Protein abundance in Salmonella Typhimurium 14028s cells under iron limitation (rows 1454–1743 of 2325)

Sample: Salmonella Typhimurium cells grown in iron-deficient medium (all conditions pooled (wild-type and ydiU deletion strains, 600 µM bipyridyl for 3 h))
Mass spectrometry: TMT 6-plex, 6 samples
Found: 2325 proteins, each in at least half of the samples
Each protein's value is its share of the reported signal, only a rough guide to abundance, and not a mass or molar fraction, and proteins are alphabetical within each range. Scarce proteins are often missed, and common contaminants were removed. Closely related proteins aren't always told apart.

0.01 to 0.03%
Leucyl/phenylalanyl-tRNA--protein transferase (aat)
Holo-[acyl-carrier-protein] synthase (acpS)
Lipopolysaccharide core heptose(II)-phosphate phosphatase (ais)
Anhydro-N-acetylmuramic acid kinase (anmK)
L-asparagine transport protein (ansP)
2-dehydropantoate 2-reductase (apbA)
Outer membrane esterase (apeE)
DNA-binding transcriptional regulator AraC (araC)
Ornithine carbamoyltransferase (argI)
Shikimate kinase 2 (aroL)
N-succinylarginine dihydrolase (astB)
N-succinylglutamate 5-semialdehyde dehydrogenase (astD)
ATP synthase subunit a (atpB)
ATP synthase subunit c (atpE)
DNA-binding transcriptional regulator BasR (basR)
Biotin sulfoxide reductase (bisC)
Cell division activator CedA (cedA)
Sigma factor-binding protein Crl (crl)
Divalent-cation tolerance protein CutA (cutA)
Copper homeostasis protein CutC (cutC)
Cytosine-specific methyltransferase (dcm)
Peptide deformylase (def)
Phosphogluconate dehydratase (edd)
N-acetyltransferase domain-containing protein (elaA)
Uncharacterized protein (elaB)
Phosphopantetheinyltransferase component of enterobactin synthase multienzyme complex (entD)
Uncharacterized protein (erfK)
3-ketoacyl-CoA thiolase (fadI)
Fatty acid metabolism regulator protein (fadR)
Iron-hydroxamate transporter ATP-binding subunit (fhuC)
Putative fimbrial protein (fimW)
Conjugative transfer: regulation (finO)
Flagellar P-ring protein (flgI)
Anti-sigma28 factor FlgM (flgM)
Flagellar protein FliL (fliL)
Flagellar secretion chaperone FliS (fliS)
Dihydrofolate reductase (folA)
DNA-binding transcriptional regulator FruR (fruR)
Putative fructose-like phosphotransferase EIIB subunit 2 (frwB)
Cell division protein FtsQ (ftsQ)
Galactose/proton symporter (galP)
Glycerate kinase I (garK)
Gamma-glutamyltranspeptidase periplasmic (ggt)
Glutarate 2-hydroxylase (glaH)
Phosphoglycolate phosphatase (gph)
Glycerol-3-phosphate dehydrogenase (gpsA)
Inosine-guanosine kinase (gsk)
Uroporphyrinogen-III synthase (hemD)
Imidazole glycerol phosphate synthase subunit HisH (hisH)
DNA polymerase III subunit delta (holA)
DNA polymerase III subunit theta (holE)
Co-chaperone protein HscB (hscB)
Formimidoylglutamase (hutG)
Putative hydrogenase formation protein (hypE)
Carbamoyltransferase HypF (hypF)
Isoaspartyl dipeptidase (iadA)
Transcriptional repressor IclR (iclR)
Acetolactate synthase 3 regulatory subunit (ilvH)
DNA-binding transcriptional regulator IlvY (ilvY)
Outer membrane secretin (invG)
Ribosomal RNA small subunit methyltransferase A (ksgA)
Lysine decarboxylase 2 (ldcC)
High-affinity branched-chain amino acid transporter (livJ)
Apolipoprotein N-acyltransferase (lnt)
Maltose transporter membrane protein (malF)
Homoserine O-succinyltransferase (metA)
Cystathionine beta-lyase (metC)
5-methyltetrahydropteroyltriglutamate--homocysteine methyltransferase (metE)
tRNA 5-methylaminomethyl-2-thiouridine biosynthesis bifunctional protein MnmC (mnmC)
Cyclic pyranopterin monophosphate synthase (moaC)
Molybdate transporter periplasmic protein (modA)
Protein-methionine-sulfoxide reductase catalytic subunit MsrP (msrP)
Putative virulence protein (mviM)
Sialic acid transporter NanT (nanT)
Lipoprotein NlpI (nlpI)
Endonuclease III (nth)
Putative inner membrane protein (orf319)
Transcriptional regulator PdhR (pdhR)
Plasmid-encoded fimbriae regulatory (pefI)
Putative permease (perM)
Phosphatidylglycerophosphatase B (pgpB)
Phosphate regulon sensor protein (phoR)
Primosomal replication protein N (priC)
Protease 2 (ptrB)
Putative regulatory protein (ptsJ)
N5-carboxyaminoimidazole ribonucleotide synthase (purK)
Phosphoribosylglycinamide formyltransferase (purN)
Formate-dependent phosphoribosylglycinamide formyltransferase (purT)
D-ribose pyranase (rbsD)
Sensor histidine kinase RcsC (rcsC)
RecBCD enzyme subunit RecB (recB)
RecBCD enzyme subunit RecC (recC)
DNA replication (repA2)
O-antigen polymerase (rfc)
3,4-dihydroxy-2-butanone 4-phosphate synthase (ribB)
Ribonuclease HII (rnhB)
Ribulose-phosphate 3-epimerase (rpe)
50S ribosomal protein L27 (rpmA)
50S ribosomal protein L30 (rpmD)
30S ribosomal protein S11 (rpsK)
DNA-binding transcriptional regulator RstA (rstA)
Peptide transport protein (sapD)
Nuclease SbcCD subunit C (sbcC)
DNA gyrase inhibitor (sbmC)
Secretion chaparone (sicP)
Secreted effector protein (sipA)
Putative outer membrane protein (slp)
SsrA-binding protein (smpB)
Ornithine decarboxylase (speC)
Secreted effector protein SteA (steA)
Putative secreted protein (STM14_0096)
Putative transcriptional regulator (STM14_0196)
Putative nucleoside-diphosphate-sugar epimerase (STM14_1047)
SlsA (STM14_1072)
Putative transcriptional regulator (STM14_1285)
Putative ABC transporter periplasmic binding protein (STM14_1515)
Putative SAM-dependent methyltransferase (STM14_1982)
Putative transcriptional regulator (STM14_2011)
Phage tail assembly protein (STM14_2439)
Putative flutathione S-transferase (STM14_2684)
Putative transcriptional regulator (STM14_2816)
RpoE-regulated lipoprotein (STM14_3005)
Putative inner membrane protein (STM14_3049)
Uncharacterized protein (STM14_3219)
Putative diadenosine tetraphosphatehydrolase (STM14_3836)
Putative phosphosugar isomerase (STM14_4331)
Putative regulatory protein (STM14_4332)
Putative cytoplasmic protein (STM14_4446)
Putative mandelate racemase (STM14_4457)
Putative inner membrane protein (STM14_4552)
HTH cro/C1-type domain-containing protein (STM14_4861)
Putative alcohol dehydrogenase (STM14_4863)
Putative ADP-ribosylglycohydrolase (STM14_4891)
Putative ABC exporter outer membrane component (STM14_5119)
Putative transcriptional regulator (STM14_5136)
Putative selenocysteine synthase (STM14_5337)
Manganese transport regulator MntR (STM14_975)
Cell division protein FtsP (sufI)
Ribosomal RNA small subunit methyltransferase B (sun)
Multifunctional acyl-CoA thioesterase I and protease I and lysophospholipase L1 (tesA)
DNA topoisomerase 3 (topB)
Trehalose-6-phosphate hydrolase (treC)
Cytoplasmic trehalase (treF)
Low affinity potassium transport system protein kup (trkD)
Tryptophan synthase alpha chain (trpA)
tRNA pseudouridine synthase A (truA)
T-protein (tyrA)
DNA-binding transcriptional repressor UxuR (uxuR)
FAD_binding_3 domain-containing protein (visC)
dTDP-fucosamine acetyltransferase (wecD)
dTDP-4-amino-4,6-dideoxygalactose transaminase (wecE)
Xylose isomerase (xylA)
Transcriptional regulator MraZ (yabB)
HTH-type transcriptional regulator SgrR (yabN)
Cell division protein ZapD (yacF)
Putative cytoplasmic protein (yaeQ)
Putative transcriptional regulator (yafC)
HNHc domain-containing protein (yajD)
DUF3251 domain-containing protein (yajI)
Putative esterase (ybaW)
7-cyano-7-deazaguanine synthase (ybaX)
Putative glutamate--cysteine ligase 2 (ybdK)
Putative universal stress protein (ybdQ)
Putative DNA-binding transcriptional regulator (ybiH)
Toprim domain-containing protein (ybjD)
Putative transport protein YbjL (ybjL)
Macrolide transporter subunit MacA (ybjY)
Macrodomain Ter protein (ycbG)
Putative transcriptional repressor (ycdC)
N-acetyl-D-glucosamine kinase (ycfX)
UPF0225 protein YchJ (ychJ)
Translation initiation factor Sui1 (yciH)
RNase II stability modulator (yciR)
UPF0283 membrane protein YcjF (ycjF)
Putative cytoplasmic protein (ydfZ)
OriC-binding nucleoid-associated protein (ydgT)
Putative multidrug resistance efflux pump (ydhJ)
Protein adenylyltransferase SelO (ydiU)
Putative cytoplasmic protein (yeaO)
Putative inner membrane protein (yebE)
Protein YebF (yebF)
DNA-binding transcriptional regulator HexR (yebK)
Putative amino-acid ABC transporter ATP-binding protein YecC (yecC)
Uncharacterized protein (yecF)
Uncharacterized protein (yedI)
Putative amino acid transport protein (yeeF)
Putative regulatory protein (yegW)
Putative cytoplasmic protein (yehS)
Putative cobalamin biosynthetic protein (yeiR)
Putative hydrolase (yejM)
Putative inner membrane protein (yfaZ)
Putative phosphatase (yfbT)
Uncharacterized protein (yfhB)
tRNA-specific adenosine deaminase (yfhC)
Translation inhibitor protein RaiA (yfiA)
Uncharacterized protein (yfjD)
Anaerobic nitric oxide reductase transcription regulator NorR (ygaA)
Competence damage-inducible protein A (ygaD)
Putative racemase (ygeA)
5-formyltetrahydrofolate cyclo-ligase (ygfA)
UPF0149 protein YgfB (ygfB)
UPF0235 protein YggU (yggU)
Serine/threonine transporter SstT (ygjU)
Bac_luciferase domain-containing protein (yhbW)
RNA-binding protein YhbY (yhbY)
Putative cytoplasmic protein (yhcO)
Putative DNA-binding transcriptional regulator (yhcS)
Regulatory protein CsrD (yhdA)
Biotin_lipoyl_2 domain-containing protein (yhiI)
Dipeptide and tripeptide permease B (yhiP)
N-acetyltransferase domain-containing protein (yiaC)
Putative outer membrane lipoprotein (yiaD)
Peptidase_M23 domain-containing protein (yibP)
Putative inner membrane protein (yidH)
Putative cytoplasmic protein (yieE)
Stress response kinase A (yihE)
MOSC domain-containing protein (yiiM)
HTH-type transcriptional repressor FabR (yijC)
Putative cell division protein (yjdB)
Elongation factor P--(R)-beta-lysine ligase (yjeA)
Putative acetyltransferase (yjgM)
Putative permease (yjgQ)
Putative deoxyribonuclease YjjV (yjjV)
Putative inner membrane protein (yoaE)
UPF0370 protein YpfN (ypfN)
UPF0301 protein YqgE (yqgE)
Putative transcriptional regulator (yqhC)
Putative periplasmic protein (yqjC)
Putative transcriptional regulator (yrbA)
Putative DNA topoisomerase (yrdD)
Putative reductase (ytfG)
Zinc transport protein ZntB (zntB)

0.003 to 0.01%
Allantoate amidohydrolase (allC)
Cellulose synthase catalytic subunit (bcsA)
Pimeloyl-[acyl-carrier protein] methyl ester esterase (bioH)
N,N-diacetylchitobiose-specific PTS system transporter subunit IIA (celC)
Transcriptional regulatory protein DagR (dgaR)
Galactonate operon transcriptional repressor (dgoR)
Deoxyguanosinetriphosphate triphosphohydrolase (dgt)
Permease DsdX (dsdX)
Fatty acid oxidation complex subunit alpha (fadJ)
Ferric iron reductase involved in ferric hydroximate transport (fhuF)
Flagellar L-ring protein (flgH)
RNA polymerase sigma factor FliA (fliA)
Protein FliZ (fliZ)
DNA-binding transcriptional regulator GalR (galR)
Glutamate/aspartate transporter (gltJ)
4-hydroxyphenylacetate catabolism (hpaE)
Isopentenyl-diphosphate Delta-isomerase (idi)
Glutathione-regulated potassium-efflux system protein KefC (kefC)
Pts operon transcriptional repressor (mlc)
Molybdopterin molybdenumtransferase (moeA)
Flagellar motor protein MotA (motA)
Flagellar motor protein MotB (motB)
Endonuclease 8 (nei)
NADH pyrophosphatase (nudC)
ADP-ribose pyrophosphatase NudF (nudF)
D-alanyl-D-alanine endopeptidase (pbpG)
Protease III (ptr)
Sugar-specific enzyme IIA component of PTS (ptsN)
ATP-dependent DNA helicase RecG (recG)
dTDP-glucose 4,6-dehydratase (rffG)
RNA polymerase sigma factor RpoS (rpoS)
30S ribosomal subunit S22 (rpsV)
Regulator of sigma D (rsd)
Protein translocase subunit SecE (secE)
Phosphohistidine phosphatase (sixA)
Glucitol/sorbitol-specific PTS system component IIA (slrB)
Methyl viologen resistance protein SmvA (smvA)
Putative inner membrane protein (STM14_0194)
Putative inner membrane protein (STM14_0669)
Putative regulatory protein (STM14_0676)
Virulence protein (STM14_1197)
Putative outer membrane protein (STM14_1612)
Putative cytoplasmic protein (STM14_3306)
Putative transcriptional regulator (STM14_3313)
sn-glycerol-3-phosphate transport system permease protein UgpE (ugpE)
Flap endonuclease Xni (xni)
Putative ABC transporter ATP-binding protein YbbA (ybbA)
Putative carboxylase (ybgJ)
VirK-like protein (ybjX)
Macrolide export ATP-binding/permease protein MacB (ybjZ)
Uncharacterized protein (yecM)
Protein MtfA (yeeI)
Putative inner membrane protein (yegH)
5-deoxynucleotidase YfbR (yfbR)
Putative pyrophosphohydrolase (yffH)
DNA recombination protein RmuC (yigN)
Inosine/xanthosine triphosphatase (yjjX)
DnaA initiator-associating protein DiaA (yraO)